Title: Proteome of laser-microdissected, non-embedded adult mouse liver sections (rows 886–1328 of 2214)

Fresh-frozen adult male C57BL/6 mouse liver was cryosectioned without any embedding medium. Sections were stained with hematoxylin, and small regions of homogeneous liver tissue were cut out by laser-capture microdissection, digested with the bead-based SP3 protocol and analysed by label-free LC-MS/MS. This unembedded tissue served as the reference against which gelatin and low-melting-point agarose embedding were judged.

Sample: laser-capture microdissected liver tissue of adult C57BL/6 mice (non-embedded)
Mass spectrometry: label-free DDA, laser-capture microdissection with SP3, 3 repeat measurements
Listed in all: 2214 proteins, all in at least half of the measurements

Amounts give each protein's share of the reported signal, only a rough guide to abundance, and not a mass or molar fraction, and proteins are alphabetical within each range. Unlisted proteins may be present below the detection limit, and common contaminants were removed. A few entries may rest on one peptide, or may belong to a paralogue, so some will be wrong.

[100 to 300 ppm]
Aadat Kynurenine/alpha-aminoadipate aminotransferase, mitochondrial
Aarsd1 Alanyl-tRNA editing protein Aarsd1
Abcb4 Phosphatidylcholine translocator ABCB4
Abcb6 ATP-binding cassette sub-family B member 6
Abcb7 Iron-sulfur clusters transporter ABCB7, mitochondrial
Abcf1 ATP-binding cassette sub-family F member 1
Acaca Acetyl-CoA carboxylase 1
Acin1 Apoptotic chromatin condensation inducer in the nucleus
Actr2 Actin-related protein 2
Ahsa1 Activator of 90 kDa heat shock protein ATPase homolog 1
Akr1a1 Aldo-keto reductase family 1 member A1
Anpep Aminopeptidase N
Ap1b1 AP-1 complex subunit beta-1
Ap1s1 AP-1 complex subunit sigma-1A
Ap2a2 AP-2 complex subunit alpha-2
Ap2b1 AP-2 complex subunit beta
Apeh Acylamino-acid-releasing enzyme
Apoh Beta-2-glycoprotein 1
Asph Aspartyl/asparaginyl beta-hydroxylase
Atl2 Atlastin-2
Atl3 Atlastin-3
Atp12a Potassium-transporting ATPase alpha chain 2
Atp13a1 Endoplasmic reticulum transmembrane helix translocase
Atp1b3 Sodium/potassium-transporting ATPase subunit beta-3
Atp2a3 Sarcoplasmic/endoplasmic reticulum calcium ATPase 3
Atp6v1e1 V-type proton ATPase subunit E 1
Atp6v1e2 V-type proton ATPase subunit E 2
Atxn2 Ataxin-2
Baat Bile acid-CoA:amino acid N-acyltransferase
Bgn Biglycan
C2cd2 C2 domain-containing protein 2
Ca2 Carbonic anhydrase 2
Calu Calumenin
Capza2 F-actin-capping protein subunit alpha-2
Cbx3 Chromobox protein homolog 3
Cd302 CD302 antigen
Cdh4 Cadherin-4
Cds2 Phosphatidate cytidylyltransferase 2
Ces1e Carboxylesterase 1E
Cfb Complement factor B
Cfh Complement factor H
Cfl2 Cofilin-2
Coasy Bifunctional coenzyme A synthase
Coq8a Atypical kinase COQ8A, mitochondrial
Coq9 Ubiquinone biosynthesis protein COQ9, mitochondrial
Coro1c Coronin-1C
Cox5b Cytochrome c oxidase subunit 5B, mitochondrial
Cp Ceruloplasmin
Crat Carnitine O-acetyltransferase
Crip2 Cysteine-rich protein 2
Ctnna2 Catenin alpha-2
Ctnnb1 Catenin beta-1
Ctsd Cathepsin D
Cyp2b19 Cytochrome P450 2B19
Cyp2b9 Cytochrome P450 2B9
Cyp2c38 Cytochrome P450 2C38
Cyp2j5 Cytochrome P450 2J5
Cyp7a1 Cytochrome P450 7A1
Dad1 Dolichyl-diphosphooligosaccharide--protein glycosyltransferase subunit DAD1
Dazap1 DAZ-associated protein 1
Ddx1 ATP-dependent RNA helicase DDX1
Ddx21 Nucleolar RNA helicase 2
Dera Deoxyribose-phosphate aldolase
Dhcr24 Delta(24)-sterol reductase
Dlat Dihydrolipoyllysine-residue acetyltransferase component of pyruvate dehydrogenase complex, mitochondrial
Dlg1 Disks large homolog 1
Dsg2 Desmoglein-2
Eif3i Eukaryotic translation initiation factor 3 subunit I
Eif3l Eukaryotic translation initiation factor 3 subunit L
Eif4a3 Eukaryotic initiation factor 4A-III
Eif4b Eukaryotic translation initiation factor 4B
Eif5b Eukaryotic translation initiation factor 5B
Elavl1 ELAV-like protein 1
Erap1 Endoplasmic reticulum aminopeptidase 1
Esam Endothelial cell-selective adhesion molecule
Etf1 Eukaryotic peptide chain release factor subunit 1
Ewsr1 RNA-binding protein EWS
Fabp2 Fatty acid-binding protein, intestinal
Fcgr2 Low affinity immunoglobulin gamma Fc region receptor II
Fkbp3 Peptidyl-prolyl cis-trans isomerase FKBP3
Fkbp4 Peptidyl-prolyl cis-trans isomerase FKBP4
Fkbp8 Peptidyl-prolyl cis-trans isomerase FKBP8
Ftl2 Ferritin light chain 2
Fus RNA-binding protein FUS
G3bp2 Ras GTPase-activating protein-binding protein 2
Gfm1 Elongation factor G, mitochondrial
Gm4952 Glycine N-acyltransferase-like protein
Gnb2 Guanine nucleotide-binding protein G(I)/G(S)/G(T) subunit beta-2
Gpam Glycerol-3-phosphate acyltransferase 1, mitochondrial
Grpel1 GrpE protein homolog 1, mitochondrial
Gspt1 Eukaryotic peptide chain release factor GTP-binding subunit ERF3A
Gsta1 Glutathione S-transferase A1
Hars1 Histidine--tRNA ligase, cytoplasmic
Hnf4a Hepatocyte nuclear factor 4-alpha
Hnrnph2 Heterogeneous nuclear ribonucleoprotein H2
Hnrnpm Heterogeneous nuclear ribonucleoprotein M
Hpx Hemopexin
Hsd3b2 3 beta-hydroxysteroid dehydrogenase/Delta 5-->4-isomerase type 2
Hsd3b6 3 beta-hydroxysteroid dehydrogenase/Delta 5-->4-isomerase type 6
Hspe1 10 kDa heat shock protein, mitochondrial
Idh3g Isocitrate dehydrogenase [NAD] subunit gamma 1, mitochondrial
Ighm Immunoglobulin heavy constant mu
Itih1 Inter-alpha-trypsin inhibitor heavy chain H1
Itih2 Inter-alpha-trypsin inhibitor heavy chain H2
Itih4 Inter alpha-trypsin inhibitor, heavy chain 4
Iyd Iodotyrosine deiodinase 1
Kars1 Lysine--tRNA ligase
L2hgdh L-2-hydroxyglutarate dehydrogenase, mitochondrial
Lbr Delta(14)-sterol reductase LBR
Lcp1 Plastin-2
Lrrfip1 Leucine-rich repeat flightless-interacting protein 1
Lss Lanosterol synthase
Lta4h Leukotriene A-4 hydrolase
Luc7l2 Putative RNA-binding protein Luc7-like 2
Marchf5 E3 ubiquitin-protein ligase MARCHF5
Mavs Mitochondrial antiviral-signaling protein
Mia3 Transport and Golgi organization protein 1 homolog
Mpst 3-mercaptopyruvate sulfurtransferase
Msmo1 Methylsterol monooxygenase 1
Mybbp1a Myb-binding protein 1A
Myl6 Myosin light polypeptide 6
Myo1a Unconventional myosin-Ia
Naprt Nicotinate phosphoribosyltransferase
Ndufa12 NADH dehydrogenase [ubiquinone] 1 alpha subcomplex subunit 12
Ndufa13 NADH dehydrogenase [ubiquinone] 1 alpha subcomplex subunit 13
Ndufa8 NADH dehydrogenase [ubiquinone] 1 alpha subcomplex subunit 8
Ndufs6 NADH dehydrogenase [ubiquinone] iron-sulfur protein 6, mitochondrial
Nfs1 Cysteine desulfurase
Nherf1 Na(+)/H(+) exchange regulatory cofactor NHE-RF1
Nmt2 Glycylpeptide N-tetradecanoyltransferase 2
Nsdhl Sterol-4-alpha-carboxylate 3-dehydrogenase, decarboxylating
Nudc Nuclear migration protein nudC
Nudt7 Peroxisomal coenzyme A diphosphatase NUDT7
Ociad1 OCIA domain-containing protein 1
Osbp Oxysterol-binding protein 1
Pbld1 Phenazine biosynthesis-like domain-containing protein 1
Pcyox1 Prenylcysteine oxidase 1
Pcyt1a Choline-phosphate cytidylyltransferase A
Pex3 Peroxisomal biogenesis factor 3
Picalm Phosphatidylinositol-binding clathrin assembly protein
Pigr Polymeric immunoglobulin receptor
Pkm Pyruvate kinase PKM
Plekhh2 Pleckstrin homology domain-containing family H member 2
Pls1 Plastin-1
Pon3 Serum paraoxonase/lactonase 3
Ppa1 Inorganic pyrophosphatase
Prdx2 Peroxiredoxin-2
Prkar2a cAMP-dependent protein kinase type II-alpha regulatory subunit
Psap Prosaposin
Psmb4 Proteasome subunit beta type-4
Psmb8 Proteasome subunit beta type-8
Psmc3 26S proteasome regulatory subunit 6A
Psmd11 26S proteasome non-ATPase regulatory subunit 11
Psmd13 26S proteasome non-ATPase regulatory subunit 13
Purb Transcriptional regulator protein Pur-beta
Rab5c Ras-related protein Rab-5C
Raly RNA-binding protein Raly
Rap1a Ras-related protein Rap-1A
Rap1b Ras-related protein Rap-1b
Rbm25 RNA-binding protein 25
Rdh11 Retinol dehydrogenase 11
Rhoa Transforming protein RhoA
Rigi Antiviral innate immune response receptor RIG-I
Rnps1 RNA-binding protein with serine-rich domain 1
Rplp1 Large ribosomal subunit protein P1
Rps12 Small ribosomal subunit protein eS12
Rsl1d1 Ribosomal L1 domain-containing protein 1
Sdc4 Syndecan-4
Sec61a1 Protein transport protein Sec61 subunit alpha isoform 1
Septin9 Septin-9
Serpind1 Heparin cofactor 2
Sfxn3 Sideroflexin-3
Slc25a11 Mitochondrial 2-oxoglutarate/malate carrier protein
Slc38a3 Sodium-coupled neutral amino acid transporter 3
Slc6a12 Sodium- and chloride-dependent betaine transporter
Snrnp200 U5 small nuclear ribonucleoprotein 200 kDa helicase
Snrpd1 Small nuclear ribonucleoprotein Sm D1
Snrpd3 Small nuclear ribonucleoprotein Sm D3
Srp54 Signal recognition particle subunit SRP54
Srpra Signal recognition particle receptor subunit alpha
Srrm2 Serine/arginine repetitive matrix protein 2
Srrt Serrate RNA effector molecule homolog
Ssr4 Translocon-associated protein subunit delta
Stat3 Signal transducer and activator of transcription 3
Stbd1 Starch-binding domain-containing protein 1
Strap Serine-threonine kinase receptor-associated protein
Taok1 Serine/threonine-protein kinase TAO1
Taok3 Serine/threonine-protein kinase TAO3
Thnsl2 Threonine synthase-like 2
Thrap3 Thyroid hormone receptor-associated protein 3
Timm44 Mitochondrial import inner membrane translocase subunit TIM44
Tjp1 Tight junction protein 1
Tmed2 Transmembrane emp24 domain-containing protein 2
Tmem19 Transmembrane protein 19
Tmem214 Transmembrane protein 214
Tmpo Lamina-associated polypeptide 2, isoforms beta/delta/epsilon/gamma
Tpi1 Triosephosphate isomerase
Tpmt Thiopurine S-methyltransferase
Ttc39c Tetratricopeptide repeat protein 39C
Txndc5 Thioredoxin domain-containing protein 5
Ufl1 E3 UFM1-protein ligase 1
Ugt1a9 UDP-glucuronosyltransferase 1A9
Upf1 Regulator of nonsense transcripts 1
Uqcrb Cytochrome b-c1 complex subunit 7
Usp10 Ubiquitin carboxyl-terminal hydrolase 10
Usp9x Ubiquitin carboxyl-terminal hydrolase 9X
Vps13c Intermembrane lipid transfer protein VPS13C
Vps26b Vacuolar protein sorting-associated protein 26B
Ywhab 14-3-3 protein beta/alpha
Ywhaq 14-3-3 protein theta

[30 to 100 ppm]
Abcc3 ATP-binding cassette sub-family C member 3
Abcc6 ATP-binding cassette sub-family C member 6
Abcf2 ATP-binding cassette sub-family F member 2
Acot13 Acyl-coenzyme A thioesterase 13
Acot3 Acyl-coenzyme A thioesterase 3
Acss2 Acetyl-coenzyme A synthetase, cytoplasmic
Acss3 Acyl-CoA synthetase short-chain family member 3, mitochondrial
Adhfe1 Hydroxyacid-oxoacid transhydrogenase, mitochondrial
Adrm1 Proteasomal ubiquitin receptor ADRM1
Akap1 A-kinase anchor protein 1, mitochondrial
Alad Delta-aminolevulinic acid dehydratase
Aldh16a1 Aldehyde dehydrogenase family 16 member A1
Aldh3a1 Aldehyde dehydrogenase, dimeric NADP-preferring
Anp32b Acidic leucine-rich nuclear phosphoprotein 32 family member B
Anp32e Acidic leucine-rich nuclear phosphoprotein 32 family member E
Anxa11 Annexin A11
Anxa7 Annexin A7
Ap2a1 AP-2 complex subunit alpha-1
Ap3d1 AP-3 complex subunit delta-1
Api5 Apoptosis inhibitor 5
Apmap Adipocyte plasma membrane-associated protein
Arf6 ADP-ribosylation factor 6
Arpc1a Actin-related protein 2/3 complex subunit 1A
Aspscr1 Tether containing UBX domain for GLUT4
Atad1 Outer mitochondrial transmembrane helix translocase
Atg16l1 Autophagy-related protein 16-1
Atg7 Ubiquitin-like modifier-activating enzyme ATG7
Atp5mg ATP synthase F(0) complex subunit g, mitochondrial
Bcl2l13 Bcl-2-like protein 13
Blvra Biliverdin reductase A
Blvrb Flavin reductase (NADPH)
Bub3 Mitotic checkpoint protein BUB3
Calm2 Calmodulin-2
Cast Calpastatin
Cbr1 Carbonyl reductase [NADPH] 1
Cbr4 3-oxoacyl-[acyl-carrier-protein] reductase
Cd101 Immunoglobulin superfamily member 2
Cd36 Platelet glycoprotein 4
Chchd4 Mitochondrial intermembrane space import and assembly protein 40
Chil3 Chitinase-like protein 3
Clint1 Clathrin interactor 1
Clpb Mitochondrial disaggregase
Clptm1 Putative lipid scramblase CLPTM1
Clybl Citramalyl-CoA lyase, mitochondrial
Cobll1 Cordon-bleu protein-like 1
Col14a1 Collagen alpha-1(XIV) chain
Col4a1 Collagen alpha-1(IV) chain
Comt Catechol O-methyltransferase
Ctsa Lysosomal protective protein
Ctsz Cathepsin Z
Cul2 Cullin-2
Cul4a Cullin-4A
Cycs Cytochrome c, somatic
Dcaf8 DDB1- and CUL4-associated factor 8
Dctn4 Dynactin subunit 4
Ddrgk1 DDRGK domain-containing protein 1
Ddx6 Probable ATP-dependent RNA helicase DDX6
Deptor DEP domain-containing mTOR-interacting protein
Dhx15 ATP-dependent RNA helicase DHX15
Dsp Desmoplakin
Dtx3l E3 ubiquitin-protein ligase DTX3L
Dync1i2 Cytoplasmic dynein 1 intermediate chain 2
Echdc3 Enoyl-CoA hydratase domain-containing protein 3, mitochondrial
Ehd3 EH domain-containing protein 3
Eif4h Eukaryotic translation initiation factor 4H
Eif6 Eukaryotic translation initiation factor 6
Eml2 Echinoderm microtubule-associated protein-like 2
Enpep Glutamyl aminopeptidase
Eps8l2 Epidermal growth factor receptor kinase substrate 8-like protein 2
Erp44 Endoplasmic reticulum resident protein 44
Fads1 Acyl-CoA (8-3)-desaturase
Gatd3 Glutamine amidotransferase-like class 1 domain-containing protein 3, mitochondrial
Gcn1 Stalled ribosome sensor GCN1
Ggcx Vitamin K-dependent gamma-carboxylase
Gjb1 Gap junction beta-1 protein
Gnai2 Guanine nucleotide-binding protein G(i) subunit alpha-2
Gpcpd1 Glycerophosphocholine phosphodiesterase GPCPD1
Gpd2 Glycerol-3-phosphate dehydrogenase, mitochondrial
Gpx4 Phospholipid hydroperoxide glutathione peroxidase GPX4
Gsr Glutathione reductase, mitochondrial
Gstt1 Glutathione S-transferase theta-1
Hdac2 Histone deacetylase 2
Hgsnat Heparan-alpha-glucosaminide N-acetyltransferase
Hmgn5 High mobility group nucleosome-binding domain-containing protein 5
Hp1bp3 Heterochromatin protein 1-binding protein 3
Hsd17b7 3-keto-steroid reductase/17-beta-hydroxysteroid dehydrogenase 7
Hsd3b4 NADPH-dependent 3-keto-steroid reductase Hsd3b4
Idh3a Isocitrate dehydrogenase [NAD] subunit alpha, mitochondrial
Impdh2 Inosine-5'-monophosphate dehydrogenase 2
Irgm1 Immunity-related GTPase family M protein 1
Itga1 Integrin alpha-1
Jup Junction plakoglobin
Khsrp Far upstream element-binding protein 2
Kif5b Kinesin-1 heavy chain
Kpna3 Importin subunit alpha-4
Kyat1 Kynurenine--oxoglutarate transaminase 1
Lasp1 LIM and SH3 domain protein 1
Lclat1 Lysocardiolipin acyltransferase 1
Lgmn Legumain
Lman2 Vesicular integral-membrane protein VIP36
Ltf Lactotransferrin
Luc7l3 Luc7-like protein 3
M6pr Cation-dependent mannose-6-phosphate receptor
Mars1 Methionine--tRNA ligase, cytoplasmic
Mat2a S-adenosylmethionine synthase isoform type-2
Mia2 Melanoma inhibitory activity protein 2
Mindy1 Ubiquitin carboxyl-terminal hydrolase MINDY-1
Mlec Malectin
Mocs1 Molybdenum cofactor biosynthesis protein 1
Mogs Mannosyl-oligosaccharide glucosidase
Mpc1 Mitochondrial pyruvate carrier 1
Mpp1 55 kDa erythrocyte membrane protein
Mrc1 Macrophage mannose receptor 1
Mrpl1 Large ribosomal subunit protein uL1m
Mrpl15 Large ribosomal subunit protein uL15m
Mrpl37 Large ribosomal subunit protein mL37
Mrpl40 Large ribosomal subunit protein mL40
Mrpl41 Large ribosomal subunit protein mL41
Mrpl45 Large ribosomal subunit protein mL45
Mrps31 Small ribosomal subunit protein mS31
Mrps9 Small ribosomal subunit protein uS9m
mt-Nd3 NADH-ubiquinone oxidoreductase chain 3
Myo18a Unconventional myosin-XVIIIa
Myo1c Unconventional myosin-Ic
Nap1l1 Nucleosome assembly protein 1-like 1
Ndufb10 NADH dehydrogenase [ubiquinone] 1 beta subcomplex subunit 10
Ndufv2 NADH dehydrogenase [ubiquinone] flavoprotein 2, mitochondrial
Nemf Ribosome quality control complex subunit NEMF
Nsun2 RNA cytosine C(5)-methyltransferase NSUN2
Nudt12 NAD-capped RNA hydrolase NUDT12
Osbpl1a Oxysterol-binding protein-related protein 1
Oxsm 3-oxoacyl-[acyl-carrier-protein] synthase, mitochondrial
Oxsr1 Serine/threonine-protein kinase OSR1
Pabpn1 Polyadenylate-binding protein 2
Pacsin3 Protein kinase C and casein kinase II substrate protein 3
Parp3 Protein mono-ADP-ribosyltransferase PARP3
Pcbp2 Poly(rC)-binding protein 2
Pcbp3 Poly(rC)-binding protein 3
Pcyt2 Ethanolamine-phosphate cytidylyltransferase
Pdlim5 PDZ and LIM domain protein 5
Pex11b Peroxisomal membrane protein 11B
Pex11g Peroxisomal membrane protein 11C
Pex16 Peroxisomal membrane protein PEX16
Pgrmc1 Membrane-associated progesterone receptor component 1
Pik3ap1 Phosphoinositide 3-kinase adapter protein 1
Pitrm1 Presequence protease, mitochondrial
Plaa Phospholipase A-2-activating protein
Pmp2 Myelin P2 protein
Ppp2r2a Serine/threonine-protein phosphatase 2A 55 kDa regulatory subunit B alpha isoform
Ppp2r2b Serine/threonine-protein phosphatase 2A 55 kDa regulatory subunit B beta isoform
Preb Guanine nucleotide-exchange factor SEC12
Prep Prolyl endopeptidase
Prkra Interferon-inducible double-stranded RNA-dependent protein kinase activator A
Prodh2 Hydroxyproline dehydrogenase
Prpsap1 Phosphoribosyl pyrophosphate synthase-associated protein 1
Prxl2a Peroxiredoxin-like 2A
Psma5 Proteasome subunit alpha type-5
Psmb3 Proteasome subunit beta type-3
Ptbp3 Polypyrimidine tract-binding protein 3
Ptpn11 Tyrosine-protein phosphatase non-receptor type 11
Ptpn6 Tyrosine-protein phosphatase non-receptor type 6
Pym1 Partner of Y14 and mago
Qprt Nicotinate-nucleotide pyrophosphorylase [carboxylating]
Rab11a Ras-related protein Rab-11A
Rab11b Ras-related protein Rab-11B
Rad23b UV excision repair protein RAD23 homolog B
Ranbp2 E3 SUMO-protein ligase RanBP2
Rangap1 Ran GTPase-activating protein 1
Rbm14 RNA-binding protein 14
Rbm3 RNA-binding protein 3
Rbm47 RNA-binding protein 47
Rbm8a RNA-binding protein 8A
Retreg2 Reticulophagy regulator 2
Rida 2-iminobutanoate/2-iminopropanoate deaminase
Rpl36 Large ribosomal subunit protein eL36
Rpl36a Large ribosomal subunit protein eL42
Rpl37a Large ribosomal subunit protein eL43
Rpl38 Large ribosomal subunit protein eL38
Rps21 Small ribosomal subunit protein eS21
Rps23 Small ribosomal subunit protein uS12
Samhd1 Deoxynucleoside triphosphate triphosphohydrolase SAMHD1
Sar1b Small COPII coat GTPase SAR1B
Sbds Ribosome maturation protein SBDS
Scd1 Acyl-CoA desaturase 1
Sec13 Protein SEC13 homolog
Sec16a Protein transport protein Sec16A
Selenbp1 Methanethiol oxidase
Sephs2 Selenide, water dikinase 2
Serpina1b Alpha-1-antitrypsin 1-2
Serpinc1 Antithrombin-III
Sf3b3 Splicing factor 3B subunit 3
Sgpl1 Sphingosine-1-phosphate lyase 1
Slain1 SLAIN motif-containing protein 1
Slc25a21 Mitochondrial 2-oxodicarboxylate carrier
Slco2b1 Solute carrier organic anion transporter family member 2B1
Smarca5 SWI/SNF-related matrix-associated actin-dependent regulator of chromatin subfamily A member 5
Snrnp70 U1 small nuclear ribonucleoprotein 70 kDa
Snw1 SNW domain-containing protein 1
Soat2 Sterol O-acyltransferase 2
Srrm1 Serine/arginine repetitive matrix protein 1
Srsf2 Serine/arginine-rich splicing factor 2
Srsf3 Serine/arginine-rich splicing factor 3
Srsf6 Serine/arginine-rich splicing factor 6
Steap4 Metalloreductase STEAP4
Sts Steryl-sulfatase
Stt3a Dolichyl-diphosphooligosaccharide--protein glycosyltransferase subunit STT3A
Sult1e1 Sulfotransferase 1E1
Supt5h Transcription elongation factor SPT5
Sypl1 Synaptophysin-like protein 1
Tbl2 Transducin beta-like protein 2
Tgfbi Transforming growth factor-beta-induced protein ig-h3
Thbs1 Thrombospondin-1
Tjp2 Tight junction protein 2
Tm9sf2 Transmembrane 9 superfamily member 2
Tmbim6 Bax inhibitor 1
Tmed4 Transmembrane emp24 domain-containing protein 4
Tmed9 Transmembrane emp24 domain-containing protein 9
Tmem135 Transmembrane protein 135
Tmem38b Trimeric intracellular cation channel type B
Tnpo1 Transportin-1
Top2b DNA topoisomerase 2-beta
Trmt10c tRNA methyltransferase 10 homolog C
Tsfm Elongation factor Ts, mitochondrial
Tubb2b Tubulin beta-2B chain
Ubr4 E3 ubiquitin-protein ligase UBR4
Ubxn1 UBX domain-containing protein 1
Uso1 General vesicular transport factor p115
Usp14 Ubiquitin carboxyl-terminal hydrolase 14
Vamp8 Vesicle-associated membrane protein 8
Vkorc1 Vitamin K epoxide reductase complex subunit 1
Vps26a Vacuolar protein sorting-associated protein 26A
Xpo1 Exportin-1
Zc3h15 Zinc finger CCCH domain-containing protein 15